**Phospholipase B-like 1 (Plbd1) in Mus musculus [Q8VCI0]**

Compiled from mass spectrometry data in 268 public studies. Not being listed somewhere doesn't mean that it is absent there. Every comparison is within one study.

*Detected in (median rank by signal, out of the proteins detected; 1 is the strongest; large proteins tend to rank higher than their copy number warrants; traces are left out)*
splenic red pulp macrophages: no. 150 of 6400 (1 study)
bone marrow neutrophils: no. 150 of 3700 (4 studies, 65 to 240)
dorsal root ganglion macrophages: no. 120 of 1900 (1 study)
sperm: no. 230 of 4200 (3 studies, 130 to 280)
MutuDC cells: no. 310 of 6400 (1 study)
lung neutrophils: no. 270 of 4000 (2 studies, 260 to 290)
blood myeloid cells: no. 390 of 6000 (1 study)
spinal cord macrophages: no. 570 of 8400 (1 study)
intestinal dendritic cells: no. 150 of 580 (1 study)
bone marrow myeloid cells: no. 120 of 300 (1 study)
synovial fluid: no. 330 of 2000 (1 study)
saliva: no. 400 of 2700 (1 study)
cecal submucosal edema: no. 350 of 2100 (1 study)
preosteoclasts: no. 620 of 5600 (1 study)
alveolar macrophages: no. 530 of 4000 (1 study)
feces (microbial community with Mus musculus): no. 240 of 720 (2 studies, 190 to 280)
calvaria: no. 610 of 4600 (1 study)
spleen: no. 810 of 6300 (12 studies, middle half 440 to 1100)
bone marrow-derived dendritic cells (Mus musculus with Murine coronavirus): no. 520 of 2600 (1 study)
forearm bone: no. 930 of 6400 (1 study)
bone marrow: no. 600 of 2600 (5 studies, 330 to 880)
pelvis: no. 950 of 6100 (1 study)
lineage-negative bone marrow cells: no. 770 of 4000 (1 study)
paw skin: no. 1100 of 6900 (2 studies, 1000 to 1100)
small intestine epithelium: no. 840 of 4200 (2 studies, 800 to 880)
femur: no. 1000 of 6200 (1 study)
bone marrow-derived dendritic cells: no. 730 of 2900 (2 studies, 570 to 900)
tear fluid: no. 520 of 1300 (2 studies, 87 to 950)
skin: no. 780 of 2600 (4 studies, 480 to 1000)
thymus: no. 1300 of 7900 (2 studies, 1300 to 1400)
cardiomyocytes: no. 1200 of 5800 (2 studies, 970 to 1500)
large intestine: no. 1400 of 7300 (1 study)
liver endothelial cells: no. 1100 of 4100 (1 study)
bone marrow-derived macrophages: no. 1300 of 6100 (9 studies, middle half 1200 to 3200)
monocytic MDSCs: no. 750 of 1900 (1 study)
bone marrow monocytes: no. 1100 of 4100 (1 study)
gonadal white adipocytes: no. 1500 of 7600 (1 study)
jejunum: no. 1300 of 5400 (3 studies, 620 to 1900)
morula: no. 1000 of 3300 (1 study)
hepatocytes: no. 1500 of 6600 (3 studies, 790 to 3400)
liver sinusoidal endothelial cells: no. 1500 of 6500 (1 study)
gonadal adipose tissue: no. 1500 of 6400 (1 study)
intestine: no. 1600 of 6000 (4 studies, 560 to 2400)
cecal contents (microbial community with Mus musculus): no. 860 of 1800 (1 study)
liver-recruited macrophages: no. 1400 of 4600 (1 study)
back skin dermis: no. 900 of 1900 (1 study)
ileum: no. 1700 of 6100 (1 study)
skeletal muscle fibers: no. 940 of 1800 (1 study)
brown adipose tissue: no. 1600 of 5300 (6 studies, 610 to 2400)
quadriceps muscle: no. 1400 of 4000 (1 study)
peritoneal exudate cells: no. 1600 of 4700 (1 study)
stomach: no. 2000 of 7700 (3 studies, 1600 to 2600)
colon (Mus musculus with Citrobacter rodentium): no. 1600 of 4700 (1 study)
small intestine: no. 1800 of 6000 (2 studies, 1700 to 1900)
back skin: no. 1400 of 3600 (1 study)
distal colon: no. 1800 of 6000 (1 study)
colon enterocytes: no. 930 of 1500 (1 study)
colon epithelial cells: no. 1800 of 5800 (4 studies, 1700 to 2600)
liver: no. 1700 of 5100 (77 studies, middle half 1400 to 2000)
intestinal epithelial cells: no. 2100 of 7300 (1 study)
ear dermis: no. 1100 of 2000 (1 study)
subcutaneous adipose tissue: no. 2400 of 8700 (1 study)
subcutaneous white adipose tissue: no. 2000 of 6100 (3 studies, 1600 to 2100)
colon: no. 1600 of 3900 (9 studies, middle half 1300 to 1900)
lung: no. 2200 of 6300 (14 studies, middle half 1500 to 2600)
testis: no. 2000 of 5500 (6 studies, 1800 to 4200)
epididymal white adipose tissue: no. 1900 of 4800 (5 studies, 1400 to 3100)
forepaw: no. 1600 of 3500 (1 study)
lung tumor: no. 2100 of 5500 (1 study)
peritoneal mast cells: no. 1900 of 4700 (1 study)
adipose tissue: no. 2300 of 6500 (1 study)
kidney (Mus musculus with Mouse kidney parvovirus): no. 1300 of 2100 (1 study)
CD4+ T cells: no. 2500 of 7100 (3 studies, 2400 to 4500)
bone marrow inflammatory monocytes: no. 2500 of 6700 (1 study)
cecum: no. 2000 of 4200 (1 study)
visceral adipose tissue: no. 2600 of 6400 (2 studies, 2500 to 2600)
primary hepatocytes: no. 2400 of 4900 (2 studies, 1500 to 3200)
intestinal crypts: no. 2100 of 3800 (2 studies, 1800 to 2300)
heart: no. 2300 of 4800 (11 studies, middle half 2100 to 2900)
right ventricle: no. 2400 of 4800 (2 studies, 2100 to 2600)
colon epithelium (Mus musculus with Citrobacter rodentium): no. 2700 of 6300 (1 study)
soleus muscle: no. 2500 of 4900 (4 studies, 2000 to 3100)
B cells: no. 2400 of 4700 (2 studies, 1900 to 3000)
peritoneal macrophages: no. 3000 of 6800 (1 study)
marginal zone B cells: no. 2600 of 4900 (1 study)
splenic marginal zone B cells: no. 2600 of 4900 (1 study)
T cells: no. 2900 of 6100 (1 study)
ovary: no. 3000 of 5900 (1 study)
proximal colon: no. 3000 of 5900 (1 study)
sciatic nerve: no. 3200 of 6700 (2 studies, 3000 to 3300)
microglia: no. 3400 of 7400 (3 studies, 3000 to 5000)
CD8 T cells: no. 3200 of 6500 (3 studies, 1700 to 4400)
left ventricle: no. 2700 of 4800 (3 studies, 2100 to 3000)
skeletal muscle: no. 3300 of 6600 (2 studies, 2800 to 3800)
spleen B cells: no. 3300 of 5900 (2 studies, 3100 to 3400)
blastocyst: no. 3300 of 5200 (2 studies, 2800 to 3700)
kidney: no. 4000 of 6600 (7 studies, 2500 to 6100)
round spermatids: no. 3900 of 6100 (2 studies, 3300 to 4400)
astrocytes: no. 3900 of 6200 (1 study)
hippocampus: no. 4100 of 6800 (1 study)
neuroblastoma tumor: no. 4700 of 8200 (2 studies, 3500 to 6000)
diaphragm: no. 4100 of 6100 (1 study)
mammary xenograft tumor (Homo sapiens with Mus musculus): no. 4800 of 8300 (1 study)
thoracic aorta: no. 5000 of 7900 (1 study)
glomeruli: no. 6100 of 9700 (1 study)
brain: no. 7400 of 11000 (1 study)

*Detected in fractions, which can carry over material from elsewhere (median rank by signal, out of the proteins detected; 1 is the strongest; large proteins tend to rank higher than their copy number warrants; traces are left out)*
splenic dendritic cells, intracellular compartment: no. 25 of 1500 (1 study)
bone marrow neutrophils, neutrophil extracellular traps: no. 180 of 4600 (1 study)
feces, extracellular proteins (Mus musculus with microbial community): no. 92 of 370 (1 study)
bone marrow neutrophils, neutrophil extracellular traps (Mus musculus with SFTS virus): no. 370 of 4200 (1 study)
spleen, integral membranes: no. 380 of 2200 (1 study)
liver, mitochondria: no. 500 of 1800 (2 studies, 390 to 610)
bone marrow, cytoplasm: no. 1300 of 7300 (1 study)
brown adipose tissue, mitochondria: no. 1100 of 4300 (1 study)
bone marrow, membranes: no. 1700 of 8500 (1 study)
liver, cytoplasm: no. 1900 of 6600 (1 study)

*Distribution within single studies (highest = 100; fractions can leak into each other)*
spleen 100, lung 39
liver 100, kidney 32, brain 19
spleen 100, bone marrow 56, liver 22, large intestine 21, down to heart 6
paw skin 100, sciatic nerve 28, dorsal root ganglion 6

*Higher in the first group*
rapamycin vs no rapamycin, both with anti-IgM + anti-CD40 + IL-4, in primary B cells from mouse lymph nodes, activated in culture: 1.9-fold (n=3)
MYCi361 vs untreated, both activated, in primary B cells from mouse lymph nodes: 1.7-fold (n=3)
TLR9 ligand added vs none, in wild-type B cells stimulated with anti-IgM and anti-CD40, in splenic CD23+ B cells from mice, purified and stimulated in vitro: 1.5-fold (n=4)
TLR9 ligand added vs none, in Rock1 knockout B cells stimulated with anti-IgM and anti-CD40, in splenic CD23+ B cells from mice, purified and stimulated in vitro: 1.6-fold (n=4)
M1 polarisation vs M0, wild-type macrophages, in conditioned medium (secretome) of cultured wild-type mouse bone marrow-derived macrophages: 2-fold (n=4)
CD3/CD28 activation for 24 h vs non-stimulated, empty vector, in primary CD4+ T cells from mice transduced with an empty vector: 2.1-fold (n=4)
CD3/CD28 activation for 48 h vs non-stimulated, empty vector, in primary CD4+ T cells from mice transduced with an empty vector: 2.6-fold (n=4)
germ-free vs conventional microbiota, in cecum of adult female C57BL/6J mice: 2.1-fold (n=7)
DSS colitis day 80 vs healthy, in decellularized extracellular matrix of colon from mice: 1.6-fold (n=5)
differentiated enterocyte-like state (Wnt inhibition with IWP-2) vs crypt-like state (Wnt stimulation with CHIR99021), in mini-gut organoids grown from mouse Lgr5+ intestinal stem cells in Matrigel: 5.6-fold (n=3)
differentiated (Wnt inhibition, IWP-2) vs crypt-like (Wnt stimulation, CHIR99021), in mini-gut organoids grown in Matrigel from mouse Lgr5+ intestinal stem cells: 5.4-fold (n=3)
unilateral ureteral obstruction vs sham operation, in kidney of adult mice: quantified only in UUO (n=5)
liver-specific Uox knockout vs control, in kidney of mice with hepatocyte-specific Uox deletion and control mice: 2.9-fold (n=6)
late 2-cell embryo vs late 1-cell embryo, in mouse oocytes and preimplantation embryos: quantified only in late 2-cell (n=3)
polypharmacy vs control, old males, in left ventricle of old male C57BL/6JArc mice: 1.5-fold (n=7)
high-fat diet and L-NAME vs standard chow diet, in left ventricle of adult mice: 1.9-fold (n=5)
high-fat diet, L-NAME and chronic hypoxia vs standard chow diet, in left ventricle of adult mice: 1.6-fold (n=5)
AML1-ETO-driven vs MLL-AF9-driven leukemia, in leukemia stem cell-enriched GFP+Kit+ bone marrow cells from mice transplanted with LSK cells transduced with an oncogene: 10-fold (n=4)
Slc6a6 (TauT) knockout vs wild type, in Lin-negative leukemia stem cells sorted from spleens of leukemic mice: 4.6-fold (n=5)
NPLC0393 vs no NPLC0393, both with CCl4, in liver of male C57BL/6 mice: 1.5-fold (n=3)
polypharmacy vs untreated control, in liver of aged male C57BL/6J mice: 2.3-fold (n=8)
bleomycin-induced fibrosis at day 28 vs healthy day 0, in lung tissue of mice: 1.6-fold (n=4)
monocytic MDSC vs TAM, in purified monocytic myeloid-derived suppressor cells differentiated ex vivo from bone marrow of C57BL/6 mice vs ex vivo differentiated bone marrow-derived myeloid cells of C57BL/6 mice cultured in B16F0-MCSF conditioned medium: 3.2-fold (n=3)
cerulein-induced acute pancreatitis vs sham, in pancreas of mice: 3.4-fold (n=6)
high-fat diet and L-NAME vs standard chow diet, in right ventricle of adult mice: 1.7-fold (n=4)
round spermatids vs late diplotene spermatocytes, in sorted male germ cells from mouse testis: quantified only in Round spermatids (n=3)
14-week-old vs 4-week-old females, in sciatic nerve of C57BL/6J mice: 1.8-fold (n=3)
old vs young, in back skin of mice: 1.4-fold (n=4)
imiquimod with vehicle gel vs vehicle gel only, in back skin of adult mice: 1.9-fold (n=6)
4 weeks vs 1 week of age, in spleen of C57BL/6J mice: 3.9-fold (n=10)
smooth muscle-specific LRP1 knockout vs wild type, in superior mesenteric artery of 14-week-old mice: quantified only in LRP1 knockout (n=4)
corneal abrasion (18 h) vs basal, in Pax6+/- mutant mice, in tears of adult male mice: 1.8-fold (n=5)

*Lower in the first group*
activated vs naive, in primary B cells from mouse lymph nodes: 3.9-fold (n=3)
anti-CD40 (40 h) vs naive, in B cells purified from lymph nodes of adult C57BL/6 mice: 2.2-fold (n=3)
anti-IgM (40 h) vs naive, in B cells purified from lymph nodes of adult C57BL/6 mice: 9-fold (n=3)
anti-IgM + anti-CD40 (40 h) vs naive, in B cells purified from lymph nodes of adult C57BL/6 mice: 17-fold (n=3)
anti-IgM + anti-CD40 + IL-4 (40 h) vs naive, in B cells purified from lymph nodes of adult C57BL/6 mice: 8.6-fold (n=3)
anti-IgM + IL-4 (40 h) vs naive, in B cells purified from lymph nodes of adult C57BL/6 mice: 7-fold (n=3)
chronic inflammation vs control, in CD11b-low precursors, in Ly6C-high CD11b-low monocytes (homeostatic osteoclast precursors) sorted from bone marrow of mice: 3.7-fold (n=4)
CD3/CD28 stimulation for 48 h vs not stimulated, Foxk1 knockout, in CD8+ T cells from wild-type mice: 6.7-fold (n=4)
DSS colitis day 10 vs healthy, in decellularized extracellular matrix of colon from mice: 2.3-fold (n=5)
wild-type C. rodentium-attached cells (6 dpi) vs uninfected, in EpCAM+ colonic epithelial cells sorted from distal colon of C57BL/6 mice: 2.9-fold (n=3)
CRM12 C. rodentium-attached cells (6 dpi) vs uninfected, in EpCAM+ colonic epithelial cells sorted from distal colon of C57BL/6 mice: 1.8-fold (n=3)
muscle-specific Taz knockout vs wild type, both on high-fat diet with fish oil, in gastrocnemius muscle of adult male mice: 1.9-fold (n=4)
high-fat diet-induced obesity vs chow-fed control, in inguinal white adipose tissue of adult male C57BL/6J mice: 1.7-fold (n=5)
wild-type Citrobacter rodentium infection vs uninfected, in intestinal epithelial cells isolated from the colon of mice: 3.4-fold (n=2)
sepsis-associated acute kidney injury vs sepsis without kidney injury, both 24 h after LPS, in kidney of adult male C57BL/6 mice: 2.5-fold (n=6)
CCl4 vs olive oil control, in liver of male C57BL/6 mice: 2.2-fold (n=3)
HPRT1 DsiRNA lipid nanoparticles vs no lipid nanoparticles, LDLR knockout, in liver of mice: 1.6-fold (n=3)
4 weeks vs 1 week of age, in liver of C57BL/6J mice: 1.5-fold (n=10)
hepatocyte Tsc1 knockout vs wild type, in livers of adult female mice after 24 h fasting: 1.4-fold (n=4)
advanced NASH (fibrotic) vs normal, in liver of mice: 1.7-fold (n=8)
hepatocyte-specific Atg7 knockout vs control, in cytoplasmic fraction of livers from 3-month-old C57BL/6 mice: 1.7-fold
CpG vs mock, in MutuDC dendritic cell line from mouse: 1.8-fold (n=3)
Tmem232 knockout vs wild type, in sperm from the cauda epididymis of 8-week-old male mice: 2.1-fold (n=3)
human aromatase overexpression (AROM+) vs wild type, in testis of 11-month-old male mice: 2-fold (n=3)
Mov10l1 conditional knockout vs littermate control, in testes of adult mice: 17-fold (n=5)

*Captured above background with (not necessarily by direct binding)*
doxycycline-induced V2 complementation vs no doxycycline, in BiCAP GFP-trap pull-downs of FAM134B1-Venus fragment complexes from C2C12 myotubes: 3-fold (n=4)
LysoTag (L+) lysosome IP vs control (L-) IP, in lysosome immunoprecipitates from liver of adult mice: 76-fold (n=3)
Anxa1-Cre APEX2 pull-down vs Cre-negative control, Lrrk2 G2019S vehicle, in streptavidin pull-downs of APEX2-biotinylated proteins from the striatum of adult mice with Anxa1-Cre-targeted dopamine axons: quantified only in G2019S vehicle (n=3)

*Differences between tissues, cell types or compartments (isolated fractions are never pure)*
CD11b-high vs CD11b-low precursors, both from control mice, in Mus musculus bone marrow monocytes: 3.8-fold higher (n=4)
distal vs proximal colon epithelium, in Mus musculus: 4.2-fold higher (n=4)
kidney vs liver, ZT4, in Mus musculus nuclear extract: 3.3-fold lower (n=3)
kidney vs liver, ZT7, in Mus musculus nuclear extract: 2.7-fold lower (n=3)
kidney vs liver, ZT10, in Mus musculus nuclear extract: 6-fold lower (n=3)
lobule layer 8 vs lobule layer 1, in hepatocytes sorted by CD73 and E-cadherin from mouse liver: 7.2-fold lower (n=5)
liver vs brain, in Mus musculus: 5.2-fold higher (n=2)
lung vs kidney, in Mus musculus: quantified only in lung (n=3)
sorted mast cells vs total peritoneal exudate cells, in Mus musculus: 3.3-fold lower (n=6)
pDC vs cDC1, in Mus musculus: 7.6-fold lower (n=4)
pDC vs cDC2, in Mus musculus: 3.1-fold lower (n=4)
epithelial cell-enriched fraction vs whole jejunum tissue, in Mus musculus: 1.6-fold higher (n=9)